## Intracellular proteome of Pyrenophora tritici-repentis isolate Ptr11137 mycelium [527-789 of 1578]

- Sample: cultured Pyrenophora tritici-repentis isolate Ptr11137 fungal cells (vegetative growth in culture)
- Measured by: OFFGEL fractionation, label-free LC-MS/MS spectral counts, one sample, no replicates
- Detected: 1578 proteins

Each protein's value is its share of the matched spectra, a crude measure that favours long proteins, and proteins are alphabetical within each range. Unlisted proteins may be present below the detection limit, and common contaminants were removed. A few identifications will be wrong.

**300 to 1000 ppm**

| Gene or accession | Protein name |
| --- | --- |
| PTRT_00018 | Pyrenophora tritici-repentis D-galacturonic acid reductase (414 aa) |
| PTRT_00040 | Pyrenophora tritici-repentis eukaryotic translation initiation factor 2 subunit beta (313 aa) |
| PTRT_00081 | Pyrenophora tritici-repentis AP-1 complex subunit gamma-1 (845 aa) |
| PTRT_00229 | Pyrenophora tritici-repentis predicted protein (243 aa) |
| PTRT_00264 | Pyrenophora tritici-repentis dienelactone hydrolase family protein (245 aa) |
| PTRT_00280 | Pyrenophora tritici-repentis DNAJ domain containing protein (729 aa) |
| PTRT_00371 | Pyrenophora tritici-repentis conserved hypothetical protein (1409 aa) |
| PTRT_00518 | Pyrenophora tritici-repentis dipeptidyl-peptidase 3 (754 aa) |
| PTRT_00868 | Pyrenophora tritici-repentis calcium-independent protein kinase C (1177 aa) |
| PTRT_00958 | Pyrenophora tritici-repentis DNAJ heat shock family protein (373 aa) |
| PTRT_00959 | Pyrenophora tritici-repentis centromere/microtubule-binding protein CBF5 (500 aa) |
| PTRT_00993 | Pyrenophora tritici-repentis seryl-tRNA synthetase (477 aa) |
| PTRT_01106 | Pyrenophora tritici-repentis tropinone reductase 1 (310 aa) |
| PTRT_01404 | Pyrenophora tritici-repentis aminotransferase (471 aa) |
| PTRT_01568 | Pyrenophora tritici-repentis NAD dependent epimerase/dehydratase family protein (327 aa) |
| PTRT_01583 | Pyrenophora tritici-repentis superoxide dismutase, mitochondrial precursor (231 aa) |
| PTRT_01623 | Pyrenophora tritici-repentis ATP-dependent RNA helicase mss116, mitochondrial precursor (680 aa) |
| PTRT_02008 | Pyrenophora tritici-repentis transcription initiation factor TFIID subunit 12 (644 aa) |
| PTRT_02103 | Pyrenophora tritici-repentis phospholipase A-2-activating protein (771 aa) |
| PTRT_02185 | Pyrenophora tritici-repentis neuronal-specific septin-3 (376 aa) |
| PTRT_02276 | Pyrenophora tritici-repentis conserved hypothetical protein (242 aa) |
| PTRT_02371 | Pyrenophora tritici-repentis SH3 domain containing protein (245 aa) |
| PTRT_02484 | Pyrenophora tritici-repentis bleomycin hydrolase (513 aa) |
| PTRT_02670 | Pyrenophora tritici-repentis acetyl-CoA acetyltransferase (434 aa) |
| PTRT_02690 | Pyrenophora tritici-repentis neutral trehalase (730 aa) |
| PTRT_02770 | Pyrenophora tritici-repentis lysyl oxidase (883 aa) |
| PTRT_02790 | Pyrenophora tritici-repentis proteasome subunit beta type-1 precursor (265 aa) |
| PTRT_02792 | Pyrenophora tritici-repentis proteasome component PRE4 (261 aa) |
| PTRT_02842 | Pyrenophora tritici-repentis hypothetical protein (167 aa) |
| PTRT_02868 | Pyrenophora tritici-repentis trehalose-phosphatase (812 aa) |
| PTRT_02898 | Pyrenophora tritici-repentis methylthioribose-1-phosphate isomerase (393 aa) |
| PTRT_02960 | Pyrenophora tritici-repentis conserved hypothetical protein (297 aa) |
| PTRT_02975 | Pyrenophora tritici-repentis conserved hypothetical protein (275 aa) |
| PTRT_02996 | Pyrenophora tritici-repentis ornithine aminotransferase (481 aa) |
| PTRT_03015 | Pyrenophora tritici-repentis acetylornithine aminotransferase (473 aa) |
| PTRT_03266 | Pyrenophora tritici-repentis eukaryotic translation initiation factor 3 subunit E (434 aa) |
| PTRT_03373 | Pyrenophora tritici-repentis adenylosuccinate synthetase (423 aa) |
| PTRT_03645 | Pyrenophora tritici-repentis O-acetylhomoserine (thiol)-lyase (460 aa) |
| PTRT_03791 | Pyrenophora tritici-repentis conserved hypothetical protein (574 aa) |
| PTRT_03863 | Pyrenophora tritici-repentis dienelactone hydrolase family protein (244 aa) |
| PTRT_03915 | Pyrenophora tritici-repentis hypothetical protein (355 aa) |
| PTRT_04212 | Pyrenophora tritici-repentis branched-chain-amino-acid aminotransferase (448 aa) |
| PTRT_04227 | Pyrenophora tritici-repentis methionyl-tRNA synthetase (638 aa) |
| PTRT_04336 | Pyrenophora tritici-repentis acyl-coenzyme A oxidase 1 (695 aa) |
| PTRT_04371 | Pyrenophora tritici-repentis methionine aminopeptidase 2 (452 aa) |
| PTRT_04373 | Pyrenophora tritici-repentis outer mitochondrial membrane protein porin 1 (283 aa) |
| PTRT_04413 | Pyrenophora tritici-repentis asparagine synthetase (582 aa) |
| PTRT_04435 | Pyrenophora tritici-repentis GTPase activating protein Sec23a (777 aa) |
| PTRT_04459 | Pyrenophora tritici-repentis 14-3-3 protein epsilon (265 aa) |
| PTRT_04809 | Pyrenophora tritici-repentis zinc knuckle domain containing protein (216 aa) |
| PTRT_04822 | Pyrenophora tritici-repentis NADP-dependent leukotriene B4 12-hydroxydehydrogenase (355 aa) |
| PTRT_04857 | Pyrenophora tritici-repentis glycolipid transfer protein HET-C2 (215 aa) |
| PTRT_05129 | Pyrenophora tritici-repentis carnitine O-acetyltransferase (608 aa) |
| PTRT_05136 | Pyrenophora tritici-repentis conserved hypothetical protein (71 aa) |
| PTRT_05252 | Pyrenophora tritici-repentis acetyl-CoA hydrolase (506 aa) |
| PTRT_05342 | Pyrenophora tritici-repentis citrate synthase, mitochondrial precursor (472 aa) |
| PTRT_05358 | Pyrenophora tritici-repentis glucosamine 6-phosphate N-acetyltransferase (171 aa) |
| PTRT_05360 | Pyrenophora tritici-repentis 40S ribosomal protein S10 (166 aa) |
| PTRT_05371 | Pyrenophora tritici-repentis vacuolar ATP synthase subunit E (231 aa) |
| PTRT_05583 | Pyrenophora tritici-repentis conserved hypothetical protein (151 aa) |
| PTRT_05643 | Pyrenophora tritici-repentis L-aminoadipate-semialdehyde dehydrogenase (1180 aa) |
| PTRT_05690 | Pyrenophora tritici-repentis hypothetical protein (88 aa) |
| PTRT_05802 | Pyrenophora tritici-repentis short chain dehydrogenase/reductase (292 aa) |
| PTRT_05809 | Pyrenophora tritici-repentis 60S ribosomal protein L24 (160 aa) |
| PTRT_05920 | Pyrenophora tritici-repentis importin subunit alpha-1 (552 aa) |
| PTRT_06049 | Pyrenophora tritici-repentis conserved hypothetical protein (269 aa) |
| PTRT_06133 | Pyrenophora tritici-repentis 60S ribosomal protein L22 (127 aa) |
| PTRT_06211 | Pyrenophora tritici-repentis tryptophan synthase beta chain (732 aa) |
| PTRT_06264 | Pyrenophora tritici-repentis 60S ribosomal protein L12 (166 aa) |
| PTRT_06349 | Pyrenophora tritici-repentis conserved hypothetical protein (251 aa) |
| PTRT_06368 | Pyrenophora tritici-repentis blue light-inducible protein Bli-3 (205 aa) |
| PTRT_06443 | Pyrenophora tritici-repentis actin (466 aa) |
| PTRT_06529 | Pyrenophora tritici-repentis stromal membrane-associated protein (524 aa) |
| PTRT_06594 | Pyrenophora tritici-repentis reticulon-4-interacting protein 1, mitochondrial precursor (347 aa) |
| PTRT_06715 | Pyrenophora tritici-repentis argininosuccinate synthase (416 aa) |
| PTRT_06820 | Pyrenophora tritici-repentis Carbon catabolite repression protein CreD (572 aa) |
| PTRT_07058 | Pyrenophora tritici-repentis regucalcin (330 aa) |
| PTRT_07109 | Pyrenophora tritici-repentis 40S ribosomal protein S27 (83 aa) |
| PTRT_07133 | Pyrenophora tritici-repentis phospho-2-dehydro-3-deoxyheptonate aldolase (517 aa) |
| PTRT_07379 | Pyrenophora tritici-repentis FAD binding domain containing protein (507 aa) |
| PTRT_07461 | Pyrenophora tritici-repentis eukaryotic translation initiation factor 4E (256 aa) |
| PTRT_07677 | Pyrenophora tritici-repentis para-nitrobenzyl esterase (543 aa) |
| PTRT_07810 | Pyrenophora tritici-repentis LEA domain containing protein (1865 aa) |
| PTRT_07837 | Pyrenophora tritici-repentis 40S ribosomal protein S15 (154 aa) |
| PTRT_07838 | Pyrenophora tritici-repentis 60S acidic ribosomal protein P2 (113 aa) |
| PTRT_07868 | Pyrenophora tritici-repentis endoplasmic reticulum and nuclear membrane protein Npl4 (656 aa) |
| PTRT_08029 | Pyrenophora tritici-repentis ribulose-phosphate 3-epimerase (253 aa) |
| PTRT_08065 | Pyrenophora tritici-repentis deoxyuridine 5'-triphosphate nucleotidohydrolase (178 aa) |
| PTRT_08067 | Pyrenophora tritici-repentis retinol dehydrogenase 12 (330 aa) |
| PTRT_08110 | Pyrenophora tritici-repentis protein phosphatase 2A regulatory B subunit (488 aa) |
| PTRT_08164 | Pyrenophora tritici-repentis peroxisomal multifunctional enzyme type 2 (313 aa) |
| PTRT_08352 | Pyrenophora tritici-repentis 40S ribosomal protein S16 (143 aa) |
| PTRT_08370 | Pyrenophora tritici-repentis hypothetical protein (196 aa) |
| PTRT_08426 | Pyrenophora tritici-repentis hypoxanthine guanine phosphoribosyltransferase (207 aa) |
| PTRT_08565 | Pyrenophora tritici-repentis hypothetical protein (400 aa) |
| PTRT_08699 | Pyrenophora tritici-repentis alpha-glucosidase (580 aa) |
| PTRT_08725 | Pyrenophora tritici-repentis eukaryotic translation initiation factor 3 subunit M (439 aa) |
| PTRT_08818 | Pyrenophora tritici-repentis betaine aldehyde dehydrogenase 2 (469 aa) |
| PTRT_08868 | Pyrenophora tritici-repentis conserved hypothetical protein (435 aa) |
| PTRT_08882 | Pyrenophora tritici-repentis conserved hypothetical protein (395 aa) |
| PTRT_08965 | Pyrenophora tritici-repentis topoisomerase II-associated protein PAT1 (858 aa) |
| PTRT_08992 | Pyrenophora tritici-repentis choline dehydrogenase (578 aa) |
| PTRT_09022 | Pyrenophora tritici-repentis serine/threonine-protein phosphatase PP2A catalytic subunit (330 aa) |
| PTRT_09175 | Pyrenophora tritici-repentis homocitrate synthase (486 aa) |
| PTRT_09495 | Pyrenophora tritici-repentis conserved hypothetical protein (304 aa) |
| PTRT_09623 | Pyrenophora tritici-repentis ADP-ribosylation factor GTPase-activating protein 1 (425 aa) |
| PTRT_09639 | Pyrenophora tritici-repentis conserved hypothetical protein (521 aa) |
| PTRT_09674 | Pyrenophora tritici-repentis retromer complex subunit Vps17 (600 aa) |
| PTRT_09938 | Pyrenophora tritici-repentis cyanate hydratase (202 aa) |
| PTRT_10200 | Pyrenophora tritici-repentis conserved hypothetical protein (514 aa) |
| PTRT_10446 | Pyrenophora tritici-repentis 60S ribosomal protein L17 (188 aa) |
| PTRT_10483 | Pyrenophora tritici-repentis 40S ribosomal protein S25 (98 aa) |
| PTRT_10519 | Pyrenophora tritici-repentis oxysterol binding protein 1 (1260 aa) |
| PTRT_10644 | Pyrenophora tritici-repentis 2,5-diketo-D-gluconic acid reductase A (289 aa) |
| PTRT_10670 | Pyrenophora tritici-repentis phosphoribosylformylglycinamidine cyclo-ligase (711 aa) |
| PTRT_10772 | Pyrenophora tritici-repentis pyruvate dehydrogenase E1 component subunit alpha (427 aa) |
| PTRT_10789 | Pyrenophora tritici-repentis heat-stable 19 kDa antigen precursor (137 aa) |
| PTRT_10792 | Pyrenophora tritici-repentis 40S ribosomal protein S24 (135 aa) |
| PTRT_11040 | Pyrenophora tritici-repentis hypothetical protein (421 aa) |
| PTRT_11204 | Pyrenophora tritici-repentis 40S ribosomal protein S11 (160 aa) |
| PTRT_11253 | Pyrenophora tritici-repentis UBA domain containing protein Mud1 (454 aa) |
| PTRT_11392 | Pyrenophora tritici-repentis conserved hypothetical protein (91 aa) |

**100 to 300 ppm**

| Gene or accession | Protein name |
| --- | --- |
| PTRT_00189 | Pyrenophora tritici-repentis conserved hypothetical protein (448 aa) |
| PTRT_00220 | Pyrenophora tritici-repentis pyruvate decarboxylase (598 aa) |
| PTRT_00241 | Pyrenophora tritici-repentis GTP-binding protein 128up (372 aa) |
| PTRT_00273 | Pyrenophora tritici-repentis 60S ribosomal protein L16-B (203 aa) |
| PTRT_00312 | Pyrenophora tritici-repentis NADH-cytochrome b5 reductase 3 (285 aa) |
| PTRT_00331 | Pyrenophora tritici-repentis NAD dependent epimerase/dehydratase family protein (296 aa) |
| PTRT_00675 | Pyrenophora tritici-repentis protein transport protein sec13 (304 aa) |
| PTRT_00744 | Pyrenophora tritici-repentis small glutamine-rich tetratricopeptide repeat-containing protein A (376 aa) |
| PTRT_00771 | Pyrenophora tritici-repentis adenylyl-sulfate kinase (208 aa) |
| PTRT_00773 | Pyrenophora tritici-repentis conserved hypothetical protein (189 aa) |
| PTRT_00979 | Pyrenophora tritici-repentis serine/threonine-protein kinase shk2 (839 aa) |
| PTRT_01007 | Pyrenophora tritici-repentis D-3-phosphoglycerate dehydrogenase (484 aa) |
| PTRT_01009 | Pyrenophora tritici-repentis 60S ribosomal protein L33 (110 aa) |
| PTRT_01083 | Pyrenophora tritici-repentis pyridoxine biosynthesis protein PDX1 (308 aa) |
| PTRT_01175 | Pyrenophora tritici-repentis arginine biosynthesis bifunctional protein argJ (463 aa) |
| PTRT_01283 | Pyrenophora tritici-repentis purine nucleoside phosphorylase 1 (320 aa) |
| PTRT_01391 | Pyrenophora tritici-repentis FAD binding domain containing protein (542 aa) |
| PTRT_01459 | Pyrenophora tritici-repentis aldose 1-epimerase (393 aa) |
| PTRT_01474 | Pyrenophora tritici-repentis conserved hypothetical protein (213 aa) |
| PTRT_01765 | Pyrenophora tritici-repentis 26S proteasome non-ATPase regulatory subunit 8 (351 aa) |
| PTRT_01914 | Pyrenophora tritici-repentis hypothetical protein (129 aa) |
| PTRT_01936 | Pyrenophora tritici-repentis conserved hypothetical protein (602 aa) |
| PTRT_02017 | Pyrenophora tritici-repentis proteasome subunit beta type-5 precursor (284 aa) |
| PTRT_02082 | Pyrenophora tritici-repentis conserved hypothetical protein (193 aa) |
| PTRT_02265 | Pyrenophora tritici-repentis arsenical pump-driving ATPase (340 aa) |
| PTRT_02335 | Pyrenophora tritici-repentis conserved hypothetical protein (345 aa) |
| PTRT_02389 | Pyrenophora tritici-repentis cell lysis protein-like protein (374 aa) |
| PTRT_02786 | Pyrenophora tritici-repentis catechol O-methyltransferase (283 aa) |
| PTRT_02795 | Pyrenophora tritici-repentis glycerol-3-phosphate dehydrogenase (418 aa) |
| PTRT_02830 | Pyrenophora tritici-repentis Rho-GTPase-activating protein 8 (841 aa) |
| PTRT_02872 | Pyrenophora tritici-repentis 2,5-diketo-D-gluconic acid reductase A (294 aa) |
| PTRT_03027 | Pyrenophora tritici-repentis aminopeptidase Y precursor (510 aa) |
| PTRT_03124 | Pyrenophora tritici-repentis conserved hypothetical protein (118 aa) |
| PTRT_03160 | Pyrenophora tritici-repentis dipeptidyl-peptidase 5 precursor (731 aa) |
| PTRT_03279 | Pyrenophora tritici-repentis histone H2B (139 aa) |
| PTRT_03479 | Pyrenophora tritici-repentis tubulin alpha chain (451 aa) |
| PTRT_03627 | Pyrenophora tritici-repentis conserved hypothetical protein (752 aa) |
| PTRT_03666 | Pyrenophora tritici-repentis conserved hypothetical protein (1469 aa) |
| PTRT_03728 | Pyrenophora tritici-repentis GTP-binding protein ypt1 (202 aa) |
| PTRT_03875 | Pyrenophora tritici-repentis cytosolic iron-sulfur protein assembly protein 1 (432 aa) |
| PTRT_04026 | Pyrenophora tritici-repentis proteasome subunit alpha type-5 (246 aa) |
| PTRT_04191 | Pyrenophora tritici-repentis oxidoreductase ucpA (252 aa) |
| PTRT_04245 | Pyrenophora tritici-repentis 6-hydroxy-D-nicotine oxidase (559 aa) |
| PTRT_04412 | Pyrenophora tritici-repentis MSP domain containing protein (293 aa) |
| PTRT_04659 | Pyrenophora tritici-repentis histidine biosynthesis trifunctional protein (875 aa) |
| PTRT_04888 |  |
| PTRT_04979 | Pyrenophora tritici-repentis conserved hypothetical protein (178 aa) |
| PTRT_05031 | Pyrenophora tritici-repentis conserved hypothetical protein (653 aa) |
| PTRT_05313 | Pyrenophora tritici-repentis acetylornithine aminotransferase, mitochondrial precursor (485 aa) |
| PTRT_05584 | Pyrenophora tritici-repentis hypothetical protein (83 aa) |
| PTRT_05647 | Pyrenophora tritici-repentis urease accessory protein ureG (264 aa) |
| PTRT_05696 | Pyrenophora tritici-repentis 60S ribosomal protein L14 (147 aa) |
| PTRT_05711 | Pyrenophora tritici-repentis eukaryotic translation initiation factor 1A (159 aa) |
| PTRT_05726 | Pyrenophora tritici-repentis kynurenine-oxoglutarate transaminase 1, mitochondrial precursor (430 aa) |
| PTRT_05762 | Pyrenophora tritici-repentis ubiquitin-protein ligase E4 (472 aa) |
| PTRT_05805 | Pyrenophora tritici-repentis conserved hypothetical protein (98 aa) |
| PTRT_05836 | Pyrenophora tritici-repentis XPG N-terminal domain containing protein (741 aa) |
| PTRT_05987 | Pyrenophora tritici-repentis dihydroxyacetone kinase (593 aa) |
| PTRT_06073 | Pyrenophora tritici-repentis conserved hypothetical protein (375 aa) |
| PTRT_06147 | Pyrenophora tritici-repentis conserved hypothetical protein (487 aa) |
| PTRT_06242 | Pyrenophora tritici-repentis protein translation factor SUI1 (118 aa) |
| PTRT_06289 | Pyrenophora tritici-repentis hypothetical protein (458 aa) |
| PTRT_06328 | Pyrenophora tritici-repentis nucleolar protein 5A (519 aa) |
| PTRT_06332 | Pyrenophora tritici-repentis hypothetical protein (345 aa) |
| PTRT_06432 | Pyrenophora tritici-repentis conserved hypothetical protein (105 aa) |
| PTRT_06493 | Pyrenophora tritici-repentis 26S proteasome regulatory subunit RPN7 (486 aa) |
| PTRT_06518 | Pyrenophora tritici-repentis calpain-B (864 aa) |
| PTRT_06630 | Pyrenophora tritici-repentis F-actin-capping protein subunit alpha (272 aa) |
| PTRT_06647 | Pyrenophora tritici-repentis carboxypeptidase S1 (612 aa) |
| PTRT_06664 | Pyrenophora tritici-repentis multicopy enhancer of UAS2 (314 aa) |
| PTRT_06752 | Pyrenophora tritici-repentis predicted protein (239 aa) |
| PTRT_06807 | Pyrenophora tritici-repentis BSD domain containing protein (456 aa) |
| PTRT_06937 | Pyrenophora tritici-repentis predicted protein (1434 aa) |
| PTRT_06960 | Pyrenophora tritici-repentis coatomer subunit gamma (917 aa) |
| PTRT_07201 | Pyrenophora tritici-repentis ubiquitin carboxyl-terminal hydrolase 10 (871 aa) |
| PTRT_07235 | Pyrenophora tritici-repentis D-arabinitol 2-dehydrogenase (236 aa) |
| PTRT_07254 | Pyrenophora tritici-repentis 5',5'''-P-1,P-4-tetraphosphate phosphorylase 2 (333 aa) |
| PTRT_07268 | Pyrenophora tritici-repentis alternative splicing regulator (290 aa) |
| PTRT_07320 | Pyrenophora tritici-repentis hypothetical protein (442 aa) |
| PTRT_07341 | Pyrenophora tritici-repentis NIPSNAP family protein (337 aa) |
| PTRT_07360 | Pyrenophora tritici-repentis beta-xylosidase (1000 aa) |
| PTRT_07370 | Pyrenophora tritici-repentis peroxiredoxin TSA1 (225 aa) |
| PTRT_07460 | Pyrenophora tritici-repentis DNAJ domain containing protein (498 aa) |
| PTRT_07476 | Pyrenophora tritici-repentis glycylpeptide N-tetradecanoyltransferase (554 aa) |
| PTRT_07501 | Pyrenophora tritici-repentis predicted protein (147 aa) |
| PTRT_07561 | Pyrenophora tritici-repentis YjeF domain containing protein (326 aa) |
| PTRT_07586 | Pyrenophora tritici-repentis carbamoyl-phosphate synthase arginine-specific large chain (1172 aa) |
| PTRT_07644 | Pyrenophora tritici-repentis myosin IC heavy chain (1229 aa) |
| PTRT_07750 | Pyrenophora tritici-repentis ATP-dependent RNA helicase eIF4A (397 aa) |
| PTRT_07829 | Pyrenophora tritici-repentis minor allergen Alt a 7 (205 aa) |
| PTRT_07953 | Pyrenophora tritici-repentis dipeptidyl-peptidase 5 precursor (749 aa) |
| PTRT_08089 | Pyrenophora tritici-repentis conserved hypothetical protein (214 aa) |
| PTRT_08178 | Pyrenophora tritici-repentis superoxide dismutase 1 copper chaperone (229 aa) |
| PTRT_08185 | Pyrenophora tritici-repentis 3-oxoacyl-(acyl-carrier-protein) reductase (291 aa) |
| PTRT_08262 | Pyrenophora tritici-repentis glucosidase 2 subunit beta precursor (564 aa) |
| PTRT_08413 | Pyrenophora tritici-repentis FAD dependent oxidoreductase (433 aa) |
| PTRT_08485 | Pyrenophora tritici-repentis major royal jelly protein (419 aa) |
| PTRT_08551 | Pyrenophora tritici-repentis stress response protein Rds1 (507 aa) |
| PTRT_08559 | Pyrenophora tritici-repentis hypothetical protein (289 aa) |
| PTRT_08577 | Pyrenophora tritici-repentis pyruvate dehydrogenase E1 component subunit beta (375 aa) |
| PTRT_08615 | Pyrenophora tritici-repentis galactokinase (518 aa) |
| PTRT_08746 | Pyrenophora tritici-repentis 6,7-dimethyl-8-ribityllumazine synthase (208 aa) |
| PTRT_08769 | Pyrenophora tritici-repentis 60S ribosomal protein L11 (174 aa) |
| PTRT_08770 | Pyrenophora tritici-repentis conserved hypothetical protein (222 aa) |
| PTRT_08803 | Pyrenophora tritici-repentis conserved hypothetical protein (166 aa) |
| PTRT_08894 | Pyrenophora tritici-repentis conserved hypothetical protein (272 aa) |
| PTRT_08972 | Pyrenophora tritici-repentis pyridoxamine 5'-phosphate oxidase (244 aa) |
| PTRT_09042 | Pyrenophora tritici-repentis mitotic checkpoint protein BUB3 (344 aa) |
| PTRT_09094 | Pyrenophora tritici-repentis chitinase 18-4 (457 aa) |
| PTRT_09187 | Pyrenophora tritici-repentis 26S proteasome regulatory subunit RPN1 (135 aa) |
| PTRT_09194 | Pyrenophora tritici-repentis GPI-anchored cell wall beta-1,3-endoglucanase EglC (411 aa) |
| PTRT_09205 | Pyrenophora tritici-repentis hypothetical protein (840 aa) |
| PTRT_09243 | Pyrenophora tritici-repentis conserved hypothetical protein (1385 aa) |
| PTRT_09288 | Pyrenophora tritici-repentis twinfilin-1 (330 aa) |
| PTRT_09342 | Pyrenophora tritici-repentis alcohol dehydrogenase 1 (367 aa) |
| PTRT_09376 | Pyrenophora tritici-repentis epoxide hydrolase (348 aa) |
| PTRT_09450 | Pyrenophora tritici-repentis cysteinyl-tRNA synthetase (798 aa) |
| PTRT_09519 | Pyrenophora tritici-repentis conserved hypothetical protein (222 aa) |
| PTRT_09620 | Pyrenophora tritici-repentis peroxisomal 2,4-dienoyl-CoA reductase (306 aa) |
| PTRT_09809 | Pyrenophora tritici-repentis M protein repeat protein (578 aa) |
| PTRT_09867 | Pyrenophora tritici-repentis actin-6 (390 aa) |
| PTRT_10017 | Pyrenophora tritici-repentis ran-specific GTPase-activating protein 1 (250 aa) |
| PTRT_10106 | Pyrenophora tritici-repentis epsin-3 (508 aa) |
| PTRT_10169 | Pyrenophora tritici-repentis Hsp70 family protein (696 aa) |
| PTRT_10202 | Pyrenophora tritici-repentis coatomer subunit delta (505 aa) |
| PTRT_10245 | Pyrenophora tritici-repentis conserved hypothetical protein (175 aa) |
| PTRT_10246 | Pyrenophora tritici-repentis conserved hypothetical protein (371 aa) |
| PTRT_10321 | Pyrenophora tritici-repentis alkaline phosphatase (599 aa) |
| PTRT_10541 | Pyrenophora tritici-repentis 2-isopropylmalate synthase (569 aa) |
| PTRT_10668 | Pyrenophora tritici-repentis hypothetical protein (133 aa) |
| PTRT_10838 | Pyrenophora tritici-repentis neutral alpha-glucosidase AB precursor (1067 aa) |
| PTRT_11126 | Pyrenophora tritici-repentis phosphatidylglycerol/phosphatidylinositol transfer protein precursor (168 aa) |
| PTRT_11197 | Pyrenophora tritici-repentis acyl-CoA desaturase (Delta(9)-desaturase (449 aa) |
| PTRT_11199 | Pyrenophora tritici-repentis hypothetical protein (99 aa) |
| PTRT_11237 | Pyrenophora tritici-repentis serine/threonine-protein kinase YPK2/YKR2 (624 aa) |
| PTRT_11242 | Pyrenophora tritici-repentis L-galactonate dehydratase (449 aa) |
| PTRT_11298 | Pyrenophora tritici-repentis arf GTPase activating protein (478 aa) |
| PTRT_11407 | Pyrenophora tritici-repentis aldose reductase (299 aa) |
| PTRT_11451 | Pyrenophora tritici-repentis lysyl-tRNA synthetase (602 aa) |
| PTRT_11666 | Pyrenophora tritici-repentis oligosaccharyltransferase alpha subunit (496 aa) |
| PTRT_11905 | Pyrenophora tritici-repentis peptidyl-prolyl cis-trans isomerase H (182 aa) |